## Mus musculus Transcription elongation factor A protein 3 (Tcea3) [P23881]

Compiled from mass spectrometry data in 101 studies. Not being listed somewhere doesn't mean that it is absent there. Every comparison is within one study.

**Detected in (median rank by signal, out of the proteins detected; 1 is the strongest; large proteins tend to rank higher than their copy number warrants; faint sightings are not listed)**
intestinal crypts | #960 of 4100 (1 study)
pluripotent stem cells | #1800 of 7000 (1 study)
CGR8 cells | #1900 of 6000 (1 study)
pancreas | #2500 of 7400 (2 studies, 1600 to 3300)
embryonic stem cells | #2200 of 5000 (23 studies, middle half 1700 to 2500)
colon epithelium (Mus musculus with Citrobacter rodentium) | #2500 of 6300 (1 study)
soleus muscle | #2300 of 5000 (3 studies, 1800 to 2800)
gastruloids | #2400 of 5000 (1 study)
diaphragm | #2700 of 6100 (1 study)
skeletal muscle | #2700 of 5200 (4 studies, 1800 to 3700)
intestine | #3400 of 8000 (1 study)
heart left ventricle | #2900 of 5100 (1 study)
gastrocnemius muscle | #2800 of 4700 (2 studies, 2700 to 2900)
muscle stem cells | #3500 of 6900 (1 study)
kidney | #3900 of 8600 (2 studies, 3300 to 4600)
heart | #3100 of 5200 (6 studies, 2000 to 3700)
liver | #3400 of 5900 (37 studies, middle half 3000 to 4000)
cardiac outflow tract | #3500 of 6200 (1 study)
hepatocytes | #3700 of 6600 (3 studies, 2600 to 4200)
kidney tubules | #3600 of 6100 (2 studies, 3500 to 3600)
colon epithelial cells | #4400 of 7300 (2 studies, 4200 to 4700)
colon | #5400 of 9400 (2 studies, 4800 to 6000)
posterior presomitic mesoderm | #5000 of 7800 (1 study)
intestinal epithelial cells | #5000 of 7300 (1 study)
large intestine | #5100 of 7300 (1 study)
brain | #6200 of 11000 (1 study)

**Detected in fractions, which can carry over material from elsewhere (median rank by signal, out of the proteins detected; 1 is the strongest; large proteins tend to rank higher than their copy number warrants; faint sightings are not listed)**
embryonic stem cells, chromatin | #740 of 3500 (5 studies, 540 to 1400)
pluripotent stem cells, chromatin | #950 of 5600 (1 study)
embryonic stem cells, nucleus | #1200 of 6700 (1 study)

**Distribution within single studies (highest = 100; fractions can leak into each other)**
late 2-cell embryo 100, 4-cell embryo 81, 8-cell embryo 70, morula 56, down to blastocyst 5
liver 100, kidney 59, brain 29

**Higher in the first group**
24 h of epiblast-like cell induction vs untreated [mouse embryonic stem cells (E14TG2a) differentiated towards epiblast-like cells]: 1.6-fold (n=4)
serum/LIF steady state vs 2iL ground state [mouse E14Tg2a embryonic stem cells]: 1.5-fold (n=3)
epiblast-like stem cells (72 h) vs 2iL ground state [mouse E14Tg2a embryonic stem cells]: 1.8-fold (n=3)
2iL to serum/LIF for 3 days vs 2iL [mouse E14Tg2a embryonic stem cells]: 1.8-fold (n=3)
2iL to serum/LIF for 7 days vs 2iL [mouse E14Tg2a embryonic stem cells]: 1.6-fold (n=3); this study has 2 more such comparisons
4 weeks vs 1 week of age [kidney of C57BL/6J mice]: 1.7-fold (n=10)

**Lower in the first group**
72 h of epiblast-like cell induction vs untreated [mouse embryonic stem cells (E14TG2a) differentiated towards epiblast-like cells]: 2.7-fold (n=4)
2i + LIF medium vs serum + LIF medium [chromatin purified by SPACE from 46C mouse embryonic stem cells]: 2.2-fold (n=2)
2i + LIF medium vs serum + LIF medium [46C mouse embryonic stem cells]: 2.6-fold (n=2)
epiblast-like cells (48 h differentiation) vs naive embryonic stem cells, both wild type [epiblast-like cells differentiated for 48 h from mouse J1 embryonic stem cells vs naive mouse J1 embryonic stem cells cultured in 2i/LIF]: 1.7-fold (n=3)
48 h vs 0 h [mouse embryonic stem cell-derived gastruloids]: 1.6-fold (n=3)
72 h vs 0 h [mouse embryonic stem cell-derived gastruloids]: 1.8-fold (n=3)
96 h vs 0 h [mouse embryonic stem cell-derived gastruloids]: 1.5-fold (n=3)
120 h vs 0 h [mouse embryonic stem cell-derived gastruloids]: 1.9-fold (n=3)
liver-specific Lonp1 knockout vs wild type [liver of mice]: 3.2-fold (n=3)
old (24 months) vs young (3 months) [whole lung of C57BL/6 mice]: quantified only in young (n=4)
4F mini-oocytes (day 21) vs in vivo fully grown oocytes [oocyte-like cells (mini-oocytes) induced in culture from mouse embryonic stem cells vs fully grown oocytes collected from ovaries of mice]: 2.4-fold (n=3)
8F mini-oocytes (day 21) vs in vivo fully grown oocytes [oocyte-like cells (mini-oocytes) induced in culture from mouse embryonic stem cells vs fully grown oocytes collected from ovaries of mice]: 1.9-fold (n=3)
cerulein-induced acute pancreatitis vs sham [pancreas of mice]: 2.7-fold (n=6)
24 h 2D culture of primary hepatocytes vs whole liver [primary hepatocytes isolated from liver of adult male C57BL/6NTac mice and 2D-cultured vs liver of adult male C57BL/6NTac mice]: 1.7-fold (n=8)
Pkp2 conditional knockout vs control [right ventricle of mice]: 1.6-fold (n=5)
chronic hypoxia vs standard chow diet (normoxia) [right ventricle of adult mice]: 1.8-fold (n=4)
dietary restriction vs ad libitum feeding [small intestinal crypts of young mice]: 2.3-fold (n=4)

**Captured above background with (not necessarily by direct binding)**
FLAG-Eif4a2 isoform 1 pull-down vs empty FLAG vector [anti-FLAG pull-downs from Eif4a2-knockout mouse embryonic stem cells]: 2.5-fold (n=3)
TET1 pull-down from wild-type cells vs Tet1 knockout cells [anti-TET1 ChIP-MS pull-downs from mouse embryonic stem cells grown in serum plus LIF]: quantified only in wild type (n=3)
anti-RNAPII pull-down vs IgG control, DMSO-treated cells [immunoprecipitates from mouse DPY30-mAID embryonic stem cells]: 22-fold (n=3)
anti-RNAPII pull-down vs IgG control, auxin-treated cells (8 h) [immunoprecipitates from mouse DPY30-mAID embryonic stem cells]: 21-fold (n=3)
GST-Zfp697 pull-down vs GST alone [GST pull-downs from nuclear extracts of livers of adult male C57BL/6N mice]: quantified only in GST-Zfp697 (n=3)
HOXA5 pull-down vs IgG control [chromatin immunoprecipitates from formaldehyde-crosslinked lung of C57BL/6N mice]: quantified only in HOXA5 (n=4)

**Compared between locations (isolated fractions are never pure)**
nuclear extract vs cytosolic fraction [fractions of E14 mouse embryonic stem cells]: 2.6-fold higher (n=2)
BFP-positive vs reporter-negative cells [FACS-sorted cells from mouse embryonic stem cell-derived gastruloids]: 2.3-fold higher (n=3)
kidney vs brain [Mus musculus]: 2-fold higher (n=2)
kidney vs liver, ZT4 [Mus musculus nuclear extract]: 3.1-fold lower (n=3)
liver vs brain [Mus musculus]: 3.4-fold higher (n=2)

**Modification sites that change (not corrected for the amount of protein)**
S129 phosphorylation (P23881): 4OHT induction of cRAF-ErT2 (2 h) vs non-induced, both with DMSO [Erk1-knockout, Erk2-null mouse embryonic stem cells expressing analogue-sensitive Erk2 Q103A and inducible cRAF-ErT2]: 1.9-fold higher (n=3)
S139 phosphorylation (P23881): 4OHT induction of cRAF-ErT2 (2 h) vs non-induced, both with DMSO [Erk1-knockout, Erk2-null mouse embryonic stem cells expressing analogue-sensitive Erk2 Q103A and inducible cRAF-ErT2]: 1.7-fold lower (n=3)
S144 phosphorylation (P23881): 4OHT induction of cRAF-ErT2 (2 h) vs non-induced, both with DMSO [Erk1-knockout, Erk2-null mouse embryonic stem cells expressing analogue-sensitive Erk2 Q103A and inducible cRAF-ErT2]: 1.7-fold lower (n=3)
T125 phosphorylation (P23881): 4OHT induction of cRAF-ErT2 (2 h) vs non-induced, both with DMSO [Erk1-knockout, Erk2-null mouse embryonic stem cells expressing analogue-sensitive Erk2 Q103A and inducible cRAF-ErT2]: 3.4-fold higher (n=3)
T125 phosphorylation (P23881): 1-NM-PP1 vs DMSO pretreatment, both with 4OHT induction [Erk1-knockout, Erk2-null mouse embryonic stem cells expressing analogue-sensitive Erk2 Q103A and inducible cRAF-ErT2]: 5.8-fold lower (n=3)